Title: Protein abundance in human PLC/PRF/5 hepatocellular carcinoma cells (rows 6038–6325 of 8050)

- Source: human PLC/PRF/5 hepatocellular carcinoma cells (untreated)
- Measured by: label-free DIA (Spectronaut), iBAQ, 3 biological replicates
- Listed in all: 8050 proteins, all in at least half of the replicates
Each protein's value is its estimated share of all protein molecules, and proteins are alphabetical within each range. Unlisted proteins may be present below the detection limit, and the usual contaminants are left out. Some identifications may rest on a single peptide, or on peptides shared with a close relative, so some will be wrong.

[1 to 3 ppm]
ABCA6 (ATP-binding cassette sub-family A member 6) [Q8N139]; ABHD5 (1-acylglycerol-3-phosphate O-acyltransferase ABHD5) [Q8WTS1]; ABL2 (Tyrosine-protein kinase ABL2) [P42684]; ACP6 (Lysophosphatidic acid phosphatase type 6) [Q9NPH0]; ACSM2B (Acyl-coenzyme A synthetase ACSM2B, mitochondrial) [Q68CK6]; ACTMAP (Actin maturation protease) [Q5BKX5]; ADCY9 (Adenylate cyclase type 9) [O60503]; AEBP2 (Zinc finger protein AEBP2) [Q6ZN18]; AKR1C4 (Aldo-keto reductase family 1 member C4) [P17516]; ALG6 (Dolichyl pyrophosphate Man9GlcNAc2 alpha-1,3-glucosyltransferase) [Q9Y672]; ALG8 (Dolichyl pyrophosphate Glc1Man9GlcNAc2 alpha-1,3-glucosyltransferase) [Q9BVK2]; ANKRD16 (Ankyrin repeat domain-containing protein 16) [Q6P6B7]; ANKRD39 (Ankyrin repeat domain-containing protein 39) [Q53RE8]; ANKRD49 (Ankyrin repeat domain-containing protein 49) [Q8WVL7]; ANTXR1 (Anthrax toxin receptor 1) [Q9H6X2]; AP4E1 (AP-4 complex subunit epsilon-1) [Q9UPM8]; ARF1 (ADP-ribosylation factor 1) [P84077]; ARID4B (AT-rich interactive domain-containing protein 4B) [Q4LE39].
ARNT (Aryl hydrocarbon receptor nuclear translocator) [P27540]; ASAP1 (Arf-GAP with SH3 domain, ANK repeat and PH domain-containing protein 1) [Q9ULH1]; ATP2B2 (Plasma membrane calcium-transporting ATPase 2) [Q01814]; B3GLCT (Beta-1,3-glucosyltransferase) [Q6Y288]; BAP1 (Ubiquitin carboxyl-terminal hydrolase BAP1) [Q92560]; BHMT2 (S-methylmethionine--homocysteine S-methyltransferase BHMT2) [Q9H2M3]; BOLA1 (BolA-like protein 1) [Q9Y3E2]; C4BPA (C4b-binding protein alpha chain) [P04003]; CA5B (Carbonic anhydrase 5B, mitochondrial) [Q9Y2D0]; CAMK1 (Calcium/calmodulin-dependent protein kinase type 1) [Q14012]; CAMKK1 (Calcium/calmodulin-dependent protein kinase kinase 1) [Q8N5S9]; CARD10 (Caspase recruitment domain-containing protein 10) [Q9BWT7]; CCN1 (CCN family member 1) [O00622]; CDC45 (Cell division control protein 45 homolog) [O75419]; CDKN2AIPNL (CDKN2AIP N-terminal-like protein) [Q96HQ2]; CDR2L (Cerebellar degeneration-related protein 2-like) [Q86X02]; CENPC (Centromere protein C) [Q03188]; CENPT (Centromere protein T) [Q96BT3].
CEP76 (Centrosomal protein of 76 kDa) [Q8TAP6]; CHCHD4 (Mitochondrial intermembrane space import and assembly protein 40) [Q8N4Q1]; CHCHD7 (Coiled-coil-helix-coiled-coil-helix domain-containing protein 7) [Q9BUK0]; CHD2 (Chromodomain-helicase-DNA-binding protein 2) [O14647]; CHPF2 (Chondroitin sulfate glucuronyltransferase) [Q9P2E5]; CIZ1 (Cip1-interacting zinc finger protein) [Q9ULV3]; CNNM1 (Metal transporter CNNM1) [Q9NRU3]; CNOT6L (CCR4-NOT transcription complex subunit 6-like) [Q96LI5]; COBL (Protein cordon-bleu) [O75128]; COMMD7 (COMM domain-containing protein 7) [Q86VX2]; CREBBP (CREB-binding protein) [Q92793]; CRYBG2 (Beta/gamma crystallin domain-containing protein 2) [Q8N1P7]; CSGALNACT1 (Chondroitin sulfate N-acetylgalactosaminyltransferase 1) [Q8TDX6]; CTSF (Cathepsin F) [Q9UBX1]; CYBRD1 (Plasma membrane ascorbate-dependent reductase CYBRD1) [Q53TN4]; DCP2 (m7GpppN-mRNA hydrolase) [Q8IU60]; DENND2B (DENN domain-containing protein 2B) [P78524]; DGKZ (Diacylglycerol kinase zeta) [Q13574].
DHRSX (Polyprenol dehydrogenase) [Q8N5I4]; DNAJC15 (DnaJ homolog subfamily C member 15) [Q9Y5T4]; DNASE1L1 (Deoxyribonuclease-1-like 1) [P49184]; DNTTIP1 (Deoxynucleotidyltransferase terminal-interacting protein 1) [Q9H147]; DOCK1 (Dedicator of cytokinesis protein 1) [Q14185]; DOCK5 (Dedicator of cytokinesis protein 5) [Q9H7D0]; DPH1 (2-(3-amino-3-carboxypropyl)histidine synthase subunit 1) [Q9BZG8]; DTL (Denticleless protein homolog) [Q9NZJ0]; ELL (RNA polymerase II elongation factor ELL) [P55199]; EMILIN1 (EMILIN-1) [Q9Y6C2]; ENTPD5 (Nucleoside diphosphate phosphatase ENTPD5) [O75356]; EP300 (Histone acetyltransferase p300) [Q09472]; EPHA5 (Ephrin type-A receptor 5) [P54756]; EPHB4 (Ephrin type-B receptor 4) [P54760]; EXT1 (Exostosin-1) [Q16394]; FADS3 (Fatty acid desaturase 3) [Q9Y5Q0]; FAM111A (Serine protease FAM111A) [Q96PZ2]; FAM117B (Protein FAM117B) [Q6P1L5].
FAM76B (Protein FAM76B) [Q5HYJ3]; FANCD2 (Fanconi anemia group D2 protein) [Q9BXW9]; FARP2 (FERM, ARHGEF and pleckstrin domain-containing protein 2) [O94887]; FASTK (Fas-activated serine/threonine kinase) [Q14296]; FBXL12 (F-box/LRR-repeat protein 12) [Q9NXK8]; FMNL2 (Formin-like protein 2) [Q96PY5]; FOCAD (Focadhesin) [Q5VW36]; FOXP1 (Forkhead box protein P1) [Q9H334]; FURIN (Furin) [P09958]; G6PC1 (Glucose-6-phosphatase catalytic subunit 1) [P35575]; GATA4 (Transcription factor GATA-4) [P43694]; GATAD1 (GATA zinc finger domain-containing protein 1) [Q8WUU5]; GLCCI1 (Glucocorticoid-induced transcript 1 protein) [Q86VQ1]; GMEB2 (Glucocorticoid modulatory element-binding protein 2) [Q9UKD1]; GPR39 (G-protein coupled receptor 39) [O43194]; GRK6 (G protein-coupled receptor kinase 6) [P43250]; GTPBP8 (GTP-binding protein 8) [Q8N3Z3]; HAUS3 (HAUS augmin-like complex subunit 3) [Q68CZ6].
HAUS6 (HAUS augmin-like complex subunit 6) [Q7Z4H7]; HCFC2 (Host cell factor 2) [Q9Y5Z7]; HDAC3 (Histone deacetylase 3) [O15379]; HDAC7 (Histone deacetylase 7) [Q8WUI4]; HDAC8 (Histone deacetylase 8) [Q9BY41]; HEATR6 (HEAT repeat-containing protein 6) [Q6AI08]; HERC2 (E3 ubiquitin-protein ligase HERC2) [O95714]; HLA-H (Putative HLA class I histocompatibility antigen, alpha chain H) [P01893]; HOGA1 (4-hydroxy-2-oxoglutarate aldolase, mitochondrial) [Q86XE5]; IDUA (Alpha-L-iduronidase) [P35475]; IFT22 (Intraflagellar transport protein 22 homolog) [Q9H7X7]; INAVA (Innate immunity activator protein) [Q3KP66]; ING1 (Inhibitor of growth protein 1) [Q9UK53]; ING5 (Inhibitor of growth protein 5) [Q8WYH8]; INTS2 (Integrator complex subunit 2) [Q9H0H0]; INTS6 (Integrator complex subunit 6) [Q9UL03]; JMJD4 (2-oxoglutarate and iron-dependent oxygenase JMJD4) [Q9H9V9]; JMY (Junction-mediating and -regulatory protein) [Q8N9B5].
JUND (Transcription factor JunD) [P17535]; KCTD3 (BTB/POZ domain-containing protein KCTD3) [Q9Y597]; KDM5A (Lysine-specific demethylase 5A) [P29375]; KDM5C (Lysine-specific demethylase 5C) [P41229]; KHDC4 (KH homology domain-containing protein 4) [Q7Z7F0]; KIAA1671 (Uncharacterized protein KIAA1671) [Q9BY89]; KIF18B (Kinesin-like protein KIF18B) [Q86Y91]; KIRREL3-AS3 (Putative uncharacterized protein KIRREL3-AS3) [Q8N7Y1]; KLF13 (Krueppel-like factor 13) [Q9Y2Y9]; KLF16 (Krueppel-like factor 16) [Q9BXK1]; KLHDC2 (Kelch domain-containing protein 2) [Q9Y2U9]; KMT2B (Histone-lysine N-methyltransferase 2B) [Q9UMN6]; LENG8 (Leukocyte receptor cluster member 8) [Q96PV6]; LIMD2 (LIM domain-containing protein 2) [Q9BT23]; LRIF1 (Ligand-dependent nuclear receptor-interacting factor 1) [Q5T3J3]; LRP8 (Low-density lipoprotein receptor-related protein 8) [Q14114]; LRRC41 (Leucine-rich repeat-containing protein 41) [Q15345]; LYSMD1 (LysM and putative peptidoglycan-binding domain-containing protein 1) [Q96S90].
LZTR1 (Leucine-zipper-like transcriptional regulator 1) [Q8N653]; MAGEA3 (Melanoma-associated antigen 3) [P43357]; MAN2B2 (Epididymis-specific alpha-mannosidase) [Q9Y2E5]; MANBAL (Protein MANBAL) [Q9NQG1]; MAPDA (N6-Methyl-AMP deaminase) [Q6DHV7]; MAPK6 (Mitogen-activated protein kinase 6) [Q16659]; MAPT (Microtubule-associated protein tau) [P10636]; MCL1 (Induced myeloid leukemia cell differentiation protein Mcl-1) [Q07820]; MCUB (Calcium uniporter regulatory subunit MCUb, mitochondrial) [Q9NWR8]; MECR (Enoyl-[acyl-carrier-protein] reductase, mitochondrial) [Q9BV79]; MED23 (Mediator of RNA polymerase II transcription subunit 23) [Q9ULK4]; METTL21A (Protein N-lysine methyltransferase METTL21A) [Q8WXB1]; METTL8 (tRNA N(3)-cytidine methyltransferase METTL8, mitochondrial) [Q9H825]; MGRN1 (E3 ubiquitin-protein ligase MGRN1) [O60291]; MKNK1 (MAP kinase-interacting serine/threonine-protein kinase 1) [Q9BUB5]; MMACHC (Cyanocobalamin reductase / alkylcobalamin dealkylase) [Q9Y4U1]; MMRN2 (Multimerin-2) [Q9H8L6]; MOSPD1 (Motile sperm domain-containing protein 1) [Q9UJG1].
MPLKIP (M-phase-specific PLK1-interacting protein) [Q8TAP9]; MRTFA (Myocardin-related transcription factor A) [Q969V6]; MT-CO1 (Cytochrome c oxidase subunit 1) [P00395]; MT-ND2 (NADH-ubiquinone oxidoreductase chain 2) [P03891]; MTFMT (Methionyl-tRNA formyltransferase, mitochondrial) [Q96DP5]; MTMR12 (Myotubularin-related protein 12) [Q9C0I1]; MTMR9 (Myotubularin-related protein 9) [Q96QG7]; MYO19 (Unconventional myosin-XIX) [Q96H55]; MYO9B (Unconventional myosin-IXb) [Q13459]; NABP1 (SOSS complex subunit B2) [Q96AH0]; NABP2 (SOSS complex subunit B1) [Q9BQ15]; NDFIP2 (NEDD4 family-interacting protein 2) [Q9NV92]; NEK3 (Serine/threonine-protein kinase Nek3) [P51956]; NFX1 (Transcriptional repressor NF-X1) [Q12986]; NHSL1 (NHS-like protein 1) [Q5SYE7]; NLRX1 (NLR family member X1) [Q86UT6]; NPAT (Protein NPAT) [Q14207]; NR4A1 (Nuclear receptor subfamily 4immunitygroup A member 1) [P22736].
NSD3 (Histone-lysine N-methyltransferase NSD3) [Q9BZ95]; NTAQ1 (Protein N-terminal glutamine amidohydrolase) [Q96HA8]; NTHL1 (Endonuclease III-like protein 1) [P78549]; OBSL1 (Obscurin-like protein 1) [O75147]; OFD1 (Centriole and centriolar satellite protein OFD1) [O75665]; OSBPL1A (Oxysterol-binding protein-related protein 1) [Q9BXW6]; P3H4 (Endoplasmic reticulum protein SC65) [Q92791]; PACC1 (Proton-activated chloride channel) [Q9H813]; PAFAH2 (Platelet-activating factor acetylhydrolase 2, cytoplasmic) [Q99487]; PANX1 (Pannexin-1) [Q96RD7]; PAPOLG (Poly(A) polymerase gamma) [Q9BWT3]; PARG (Poly(ADP-ribose) glycohydrolase) [Q86W56]; PARP9 (Protein mono-ADP-ribosyltransferase PARP9) [Q8IXQ6]; PATJ (InaD-like protein) [Q8NI35]; PBX1 (Pre-B-cell leukemia transcription factor 1) [P40424]; PDE4DIP (Myomegalin) [Q5VU43]; PDLIM2 (PDZ and LIM domain protein 2) [Q96JY6]; PHETA1 (Sesquipedalian-1) [Q8N4B1].
PIKFYVE (1-phosphatidylinositol 3-phosphate 5-kinase) [Q9Y2I7]; PLPP2 (Phospholipid phosphatase 2) [O43688]; PLSCR3 (Phospholipid scramblase 3) [Q9NRY6]; PMF1 (Polyamine-modulated factor 1) [Q6P1K2]; POLG2 (DNA polymerase subunit gamma-2) [Q9UHN1]; POLR2M (DNA-directed RNA polymerase II subunit GRINL1A) [P0CAP2]; POMGNT2 (Protein O-linked-mannose beta-1,4-N-acetylglucosaminyltransferase 2) [Q8NAT1]; PPFIA3 (Liprin-alpha-3) [O75145]; PPP1R9A (Neurabin-1) [Q9ULJ8]; PRMT6 (Protein arginine N-methyltransferase 6) [Q96LA8]; PRMT9 (Protein arginine N-methyltransferase 9) [Q6P2P2]; PRPH (Peripherin) [P41219]; PRRC2B (Protein PRRC2B) [Q5JSZ5]; PRSS48 (Serine protease 48) [Q7RTY5]; PRXL2B (Prostamide/prostaglandin F synthase) [Q8TBF2]; RANBP6 (Ran-binding protein 6) [O60518]; RAP2A (Ras-related protein Rap-2a) [P10114]; RBL1 (Retinoblastoma-like protein 1) [P28749].
RFXAP (Regulatory factor X-associated protein) [O00287]; RICTOR (Rapamycin-insensitive companion of mTOR) [Q6R327]; RINT1 (RAD50-interacting protein 1) [Q6NUQ1]; RNF185 (E3 ubiquitin-protein ligase RNF185) [Q96GF1]; RNF34 (E3 ubiquitin-protein ligase RNF34) [Q969K3]; RPUSD4 (Pseudouridylate synthase RPUSD4, mitochondrial) [Q96CM3]; RRAGA (Ras-related GTP-binding protein A) [Q7L523]; RSBN1 (Lysine-specific demethylase 9) [Q5VWQ0]; SAGE1 (Sarcoma antigen 1) [Q9NXZ1]; SAP30L (Histone deacetylase complex subunit SAP30L) [Q9HAJ7]; SARAF (Store-operated calcium entry-associated regulatory factor) [Q96BY9]; SCYL3 (Protein-associating with the carboxyl-terminal domain of ezrin) [Q8IZE3]; SELENON (Selenoprotein N) [Q9NZV5]; SELENOO (Protein adenylyltransferase SelO, mitochondrial) [Q9BVL4]; SENP2 (Sentrin-specific protease 2) [Q9HC62]; SERPINA6 (Corticosteroid-binding globulin) [P08185]; SERPINF1 (Pigment epithelium-derived factor) [P36955]; SETD1A (Histone-lysine N-methyltransferase SETD1A) [O15047].
SGPP1 (Sphingosine-1-phosphate phosphatase 1) [Q9BX95]; SGTB (Small glutamine-rich tetratricopeptide repeat-containing protein beta) [Q96EQ0]; SHANK2 (SH3 and multiple ankyrin repeat domains protein 2) [Q9UPX8]; SIAE (Sialate O-acetylesterase) [Q9HAT2]; SIRT1 (NAD-dependent protein deacetylase sirtuin-1) [Q96EB6]; SLC18B1 (MFS-type transporter SLC18B1) [Q6NT16]; SLC27A2 (Long-chain fatty acid transport protein 2) [O14975]; SLC30A9 (Proton-coupled zinc antiporter SLC30A9, mitochondrial) [Q6PML9]; SLC35D2 (Nucleotide sugar transporter SLC35D2) [Q76EJ3]; SLC43A1 (Large neutral amino acids transporter small subunit 3) [O75387]; SLC9A6 (Sodium/hydrogen exchanger 6) [Q92581]; SMPD2 (Sphingomyelin phosphodiesterase 2) [O60906]; SMURF1 (E3 ubiquitin-protein ligase SMURF1) [Q9HCE7]; SNED1 (Sushi, nidogen and EGF-like domain-containing protein 1) [Q8TER0]; SNTA1 (Alpha-1-syntrophin) [Q13424]; SPHK1 (Sphingosine kinase 1) [Q9NYA1]; SPRY4 (Protein sprouty homolog 4) [Q9C004]; SRGAP1 (SLIT-ROBO Rho GTPase-activating protein 1) [Q7Z6B7].
ST7 (Suppressor of tumorigenicity 7 protein) [Q9NRC1]; STK11IP (Serine/threonine-protein kinase 11-interacting protein) [Q8N1F8]; STK17B (Serine/threonine-protein kinase 17B) [O94768]; SUGCT (Succinyl-CoA:glutarate CoA-transferase) [Q9HAC7]; TAB2 (TGF-beta-activated kinase 1 and MAP3K7-binding protein 2) [Q9NYJ8]; TADA2B (Transcriptional adapter 2-beta) [Q86TJ2]; TAF3 (Transcription initiation factor TFIID subunit 3) [Q5VWG9]; TANK (TRAF family member-associated NF-kappa-B activator) [Q92844]; TATDN3 (Deoxyribonuclease TATDN3) [Q17R31]; TBC1D2B (TBC1 domain family member 2B) [Q9UPU7]; TBC1D30 (TBC1 domain family member 30) [Q9Y2I9]; TCIRG1 (V-type proton ATPase 116 kDa subunit a 3) [Q13488]; TEDC1 (Tubulin epsilon and delta complex protein 1) [Q86SX3]; TGFB1 (Transforming growth factor beta-1 proprotein) [P01137]; TGFBR3 (Transforming growth factor beta receptor type 3) [Q03167]; TGS1 (Trimethylguanosine synthase) [Q96RS0]; THNSL1 (Threonine synthase-like 1) [Q8IYQ7]; TMCO3 (Transmembrane and coiled-coil domain-containing protein 3) [Q6UWJ1].
TMCO4 (Transmembrane and coiled-coil domain-containing protein 4) [Q5TGY1]; TMEM135 (Transmembrane protein 135) [Q86UB9]; TMEM168 (Transmembrane protein 168) [Q9H0V1]; TMEM30B (Cell cycle control protein 50B) [Q3MIR4]; TMEM63A (Mechanosensitive cation channel TMEM63A) [O94886]; TNFRSF10B (Tumor necrosis factor receptor superfamily member 10B) [O14763]; TNIK (TRAF2 and NCK-interacting protein kinase) [Q9UKE5]; TNRC6B (Trinucleotide repeat-containing gene 6B protein) [Q9UPQ9]; TONSL (Tonsoku-like protein) [Q96HA7]; TOR3A (Torsin-3A) [Q9H497]; TRIM14 (Tripartite motif-containing protein 14) [Q14142]; TRIM3 (Tripartite motif-containing protein 3) [O75382]; TRNAU1AP (tRNA selenocysteine 1-associated protein 1) [Q9NX07]; TSPAN15 (Tetraspanin-15) [O95858]; TSPYL4 (Testis-specific Y-encoded-like protein 4) [Q9UJ04]; TTC28 (Tetratricopeptide repeat protein 28) [Q96AY4]; TUT7 (Terminal uridylyltransferase 7) [Q5VYS8]; TWNK (Twinkle mtDNA helicase) [Q96RR1].
UCK1 (Uridine-cytidine kinase 1) [Q9HA47]; UIMC1 (BRCA1-A complex subunit RAP80) [Q96RL1]; USP34 (Ubiquitin carboxyl-terminal hydrolase 34) [Q70CQ2]; USP40 (Ubiquitin carboxyl-terminal hydrolase 40) [Q9NVE5]; VPS26C (Vacuolar protein sorting-associated protein 26C) [O14972]; WDCP (WD repeat and coiled-coil-containing protein) [Q9H6R7]; ZCCHC17 (Zinc finger CCHC domain-containing protein 17) [Q9NP64]; ZDHHC13 (Palmitoyltransferase ZDHHC13) [Q8IUH4]; ZDHHC17 (Palmitoyltransferase ZDHHC17) [Q8IUH5]; ZDHHC20 (Palmitoyltransferase ZDHHC20) [Q5W0Z9]; ZMYM2 (Zinc finger MYM-type protein 2) [Q9UBW7]; ZMYM4 (Zinc finger MYM-type protein 4) [Q5VZL5]; ZNF185 (Zinc finger protein 185) [O15231]; ZNF318 (Zinc finger protein 318) [Q5VUA4]; ZNF439 (Zinc finger protein 439) [Q8NDP4]; ZNF451 (E3 SUMO-protein ligase ZNF451) [Q9Y4E5]; ZNF609 (Zinc finger protein 609) [O15014]; ZSWIM8 (Zinc finger SWIM domain-containing protein 8) [A7E2V4].